# Liver proteome of mice with diet-induced advanced NASH compared with healthy mice (1 to 228 of 915)

Mice were fed a diet that induces advanced nonalcoholic steatohepatitis (NASH) with fibrosis, and their whole livers were compared with livers from normally fed mice using label-free data-independent acquisition mass spectrometry. In NASH, fat accumulation in hepatocytes is accompanied by inflammation. Activation of hepatic stellate cells into collagen-producing myofibroblasts drives the resulting scarring.

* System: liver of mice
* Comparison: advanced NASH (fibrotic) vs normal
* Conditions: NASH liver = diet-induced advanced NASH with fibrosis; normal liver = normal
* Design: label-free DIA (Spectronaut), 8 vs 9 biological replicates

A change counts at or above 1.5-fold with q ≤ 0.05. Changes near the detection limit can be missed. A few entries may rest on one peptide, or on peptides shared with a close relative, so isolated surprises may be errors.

Of 5267 proteins compared, 497 were higher and 418 lower in “NASH liver” than in “normal liver”.

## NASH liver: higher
gene name,protein id,fold change,consistent replicates
Dapk1,Q80YE7,13x,6/6
Itgam,P05555,8.9x,7/7
Anks4b,Q8K3X6,7.7x,7/8
Isoc2b,Q9DCC7,7.6x,7/8
Col5a1,O88207,7.1x,8/8
S100a4,P07091,6.6x,8/8
H2-Aa,P14434,6.5x,8/8
Bgn,P28653,6.5x,8/8
Prelp,Q9JK53,5.8x,8/8
H1-5,P43276,5.8x,8/8
Orm2,P07361,5.7x,8/8
H2-Ab1,P14483,5.6x,8/8
Plac8,Q9JI48,5.5x,8/8
Col14a1,Q80X19,5.3x,8/8
Col5a2,Q3U962,5.2x,8/8
S100a11,P50543,5.2x,8/8
Cd74,P04441,4.9x,8/8
Col1a2,Q01149,4.8x,8/8
Cfap20,Q8BTU1,4.8x,5/6
Hck,P08103,4.8x,6/6
Col1a1,P11087,4.6x,8/8
Apoa4,P06728,4.6x,8/8
Jpt1,P97825,4.6x,8/8
Cd5l,Q9QWK4,4.5x,8/8
Ern1,Q9EQY0,4.5x,8/8
Lum,P51885,4.4x,8/8
Eogt,Q8BYW9,4.3x,7/7
Syk,P48025,4.3x,8/8
Ighm,P01872,4.2x,8/8
Basp1,Q91XV3,4.1x,8/8
Stmn1,P54227,4.1x,8/8
Ubl7,Q91W67,4x,6/7
Uap1l1,Q3TW96,4x,8/8
Nudt6,Q8CH40,4x,8/8
Srxn1,Q9D975,4x,7/7
C1qb,P14106,3.9x,8/8
Capg,P24452,3.8x,8/8
Tgfbi,P82198,3.8x,8/8
Hspb1,P14602,3.8x,8/8
Chmp1a,Q921W0,3.7x,7/7
H3c1,P68433,3.7x,8/8
Dpt,Q9QZZ6,3.6x,8/8
Niban1,Q3UW53,3.6x,8/8
Ifit2,Q64112,3.6x,7/7
Limd2,Q8BGB5,3.5x,8/8
Lgals3,P16110,3.4x,8/8
Nudt18,Q3U2V3,3.4x,8/8
Paox,Q8C0L6,3.4x,8/8
Fabp4,P04117,3.3x,8/8
Anxa2,P07356,3.3x,8/8
Serpinh1,P19324,3.3x,8/8
Hp,Q61646,3.3x,8/8
Lcn2,P11672,3.3x,8/8
Slc12a4,Q9JIS8,3.3x,8/8
Osbpl3,Q9DBS9,3.3x,8/8
Coch,Q62507,3.3x,8/8
Lsp1,P19973,3.2x,8/8
Tmem176a,Q9DCS1,3.2x,8/8
Tmem41b,Q8K1A5,3.2x,2/2
S100a10,P08207,3.2x,8/8
Mbd2,Q9Z2E1,3.2x,8/8
Bin2,D3Z6Q9,3.2x,8/8
Anxa5,P48036,3.2x,8/8
Hk3,Q3TRM8,3.2x,8/8
Ncf2,O70145,3.2x,8/8
Mpeg1,A1L314,3.2x,8/8
Cd48,P18181,3.1x,8/8
Rtn4,Q99P72,3.1x,8/8
Rhoc,Q62159,3.1x,8/8
Coro1a,O89053,3.1x,8/8
Dock2,Q8C3J5,3.1x,8/8
Hcls1,P49710,3.1x,8/8
Serpina3n,Q91WP6,3x,8/8
Cygb,Q9CX80,3x,8/8
Kif1a,P33173,3x,7/7
Serpinb8,O08800,3x,8/8
C1qc,Q02105,3x,8/8
Lyve1,Q8BHC0,3x,8/8
Trim47,Q8C0E3,3x,8/8
Acot9,Q9R0X4,3x,8/8
Ngp,O08692,3x,8/8
S100a9,P31725,2.9x,8/8
Plin4,O88492,2.9x,8/8
Elmo2,Q8BHL5,2.9x,8/8
Krt7,Q9DCV7,2.9x,8/8
Ppic,P30412,2.9x,8/8
Gpr39,Q5U431,2.9x,7/8
Kctd8,Q50H33,2.9x,7/7
Sp100,O35892,2.8x,8/8
F13a1,Q8BH61,2.8x,8/8
Rcn3,Q8BH97,2.8x,8/8
Marcks,P26645,2.8x,8/8
Camp,P51437,2.8x,8/8
Epx,P49290,2.8x,8/8
Ptprc,P06800,2.8x,8/8
Gvin1,Q80SU7,2.8x,8/8
Vim,P20152,2.7x,8/8
Krt19,P19001,2.7x,8/8
Tagln2,Q9WVA4,2.7x,8/8
Cdk6,Q64261,2.7x,8/8
Pfkp,Q9WUA3,2.6x,8/8
Casp1,P29452,2.6x,8/8
Ppp1r14b,Q62084,2.6x,8/8
Pkm,P52480,2.6x,8/8
Csrp1,P97315,2.6x,8/8
Apoa1,Q00623,2.6x,8/8
Kctd12,Q6WVG3,2.6x,8/8
Evl,P70429,2.6x,8/8
Dbn1,Q9QXS6,2.6x,8/8

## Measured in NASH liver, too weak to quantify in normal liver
gene name,accession,replicates detected
Sult1e1,P49891,7/8
Ly6d,P35459,7/8
Trp53i11,Q4QQM4,7/8
H2-Eb1,P04230,8/8
Ak1,Q9R0Y5,8/8
Il1rn,P25085,7/8
Itgax,Q9QXH4,7/8
Ppp1r18,Q8BQ30,8/8
Serpina7,P61939,8/8
Olfml3,Q8BK62,8/8
Nfkb2,Q9WTK5,7/8

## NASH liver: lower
gene,protein id,fold change,consistent replicates
Soat1,Q61263,140x,7/7
Ncoa2,Q61026,20x,5/5
Sqle,P52019,12x,2/2
Maged1,Q9QYH6,11x,8/8
Mau2,Q9D2X5,9.4x,6/6
Rgs10,Q9CQE5,7.5x,7/7
Galc,P54818,6.5x,4/5
Cyp2c37,P56654,5.7x,8/8
Cyp51a1,Q8K0C4,5.6x,8/8
Cyp2c29,Q64458,5.5x,8/8
Serpina1e,Q00898,5.4x,8/8
Slco1a1,Q9QXZ6,5.2x,8/8
Idi1,P58044,5.1x,8/8
Etnppl,Q8BWU8,5x,8/8
Tm7sf2,Q71KT5,4.7x,8/8
Timm21,Q8CCM6,4.6x,5/6
Cyp2c54,Q6XVG2,4.2x,8/8
Slco1a4,Q9EP96,4.2x,8/8
Scpep1,Q920A5,4x,8/8
Bdh2,Q8JZV9,3.9x,8/8
Zfp60,P16374,3.8x,8/8
Upb1,Q8VC97,3.8x,8/8
Cyp2u1,Q9CX98,3.8x,2/2
Mup2,P11589,3.8x,8/8
Hal,P35492,3.8x,8/8
Mup17,B5X0G2,3.7x,8/8
Ces2a,Q8QZR3,3.7x,8/8
Elovl3,O35949,3.6x,7/7
Nsdhl,Q9R1J0,3.5x,8/8
Dync1li2,Q6PDL0,3.5x,8/8
Slco2a1,Q9EPT5,3.5x,6/6
Pck1,Q9Z2V4,3.5x,8/8
Mup18/Mup6/Mup11,A2BIM8,3.5x,8/8
Cyp2c50,Q91X77,3.5x,8/8
Pdlim7,Q3TJD7,3.4x,6/8
Fbxl6,Q9QXW0,3.4x,5/5
Prpf18,Q8BM39,3.4x,8/8
Cyp7b1,Q60991,3.4x,8/8
Mvk,Q9R008,3.3x,8/8
Keg1,Q9DCY0,3.3x,8/8
Kdm1a,Q6ZQ88,3.2x,8/8
Cyp4a14,O35728,3.2x,8/8
Mcm4,P49717,3.2x,7/8
Slc38a3,Q9DCP2,3.2x,7/8
Gba1,P17439,3.2x,8/8
Crnkl1,P63154,3.1x,8/8
Peak1,Q69Z38,3x,7/8
Mrps35,Q8BJZ4,3x,8/8
Gstp1,P19157,3x,8/8
Cyp4a10,O88833,3x,8/8
Nop53,Q8BK35,3x,6/6
Gnmt,Q9QXF8,3x,8/8
Gstp2,P46425,2.9x,8/8
Aldh18a1,Q9Z110,2.9x,8/8
Gstt3,Q99L20,2.9x,8/8
Slco1a6,Q99J94,2.9x,7/7
Gls2,Q571F8,2.9x,8/8
Slc22a27,Q76M72,2.9x,8/8
Cth,Q8VCN5,2.9x,8/8
Fmnl2,A2APV2,2.8x,8/8
Galnt2,Q6PB93,2.8x,8/8
Btnl9,Q8BJE2,2.8x,8/8
Tlcd2,Q8VC26,2.8x,8/8
Mtatp6,P00848,2.8x,8/8
Apaf1,O88879,2.7x,8/8
Cps1,Q8C196,2.7x,8/8
Slc25a46,Q9CQS4,2.7x,6/7
Gcat,O88986,2.7x,8/8
Ttc39c,Q8VE09,2.7x,8/8
Hsd11b1,P50172,2.6x,8/8
Lss,Q8BLN5,2.6x,8/8
Hsd17b7,O88736,2.6x,8/8
Lemd3,Q9WU40,2.6x,6/8
Rdh11,Q9QYF1,2.6x,8/8
Acot1,O55137,2.6x,8/8
Sult2a1,P52843,2.6x,8/8
Fdps,Q920E5,2.6x,8/8
Cnot6,Q8K3P5,2.5x,8/8
Cyp8b1,O88962,2.5x,8/8
Mfsd3,Q5U419,2.5x,8/8
Lama1,P19137,2.5x,8/8
Ugt1a2,P70691,2.5x,8/8
Ca14,Q9WVT6,2.5x,8/8
Cyp3a11,Q64459,2.5x,8/8
Cryl1,Q99KP3,2.5x,8/8
Lpin1,Q91ZP3,2.5x,5/5
Adck5,Q80V03,2.4x,8/8
Acadsb,Q9DBL1,2.4x,8/8
Cyp3a25,O09158,2.4x,8/8
Sec61g,P60060,2.4x,8/8
Cyp2c38,P56655,2.4x,5/7
Nags,Q8R4H7,2.4x,8/8
Retsat,Q64FW2,2.4x,8/8
Oat,P29758,2.4x,8/8
Erg28,Q9ERY9,2.4x,8/8
Tgtp2/Tgtp1,Q3T9E4,2.3x,7/8
Dhcr7,O88455,2.3x,8/8
Dhcr24,Q8VCH6,2.3x,8/8
Arhgap29,Q8CGF1,2.3x,4/4
Mmab,Q9D273,2.3x,8/8
Hdhd3,Q9CYW4,2.3x,8/8
Creg1,O88668,2.3x,8/8
Enpp6,Q8BGN3,2.3x,8/8
Cyp2f2,P33267,2.3x,8/8
Cyp1a2,P00186,2.3x,8/8
Ivd,Q9JHI5,2.2x,8/8
Csad,Q9DBE0,2.2x,8/8
Man2b2,O54782,2.2x,8/8

Collagens (types I, V and XIV) and the small matrix proteoglycans biglycan, lumican and prolargin are higher in NASH, as are markers of myeloid cells and antigen presentation such as integrins alpha-M and alpha-X, HCK, CD5L, CD74 and MHC class II chains. Several enzymes of cholesterol synthesis are lower, including squalene monooxygenase, lanosterol demethylase, IDI1, TM7SF2 and NSDHL, as are several Cyp2c enzymes and major urinary proteins. Because diet differs between the groups and the cell composition of the liver changes with inflammation and fibrosis, some differences reflect dietary exposure and shifts in cell types rather than changes within hepatocytes.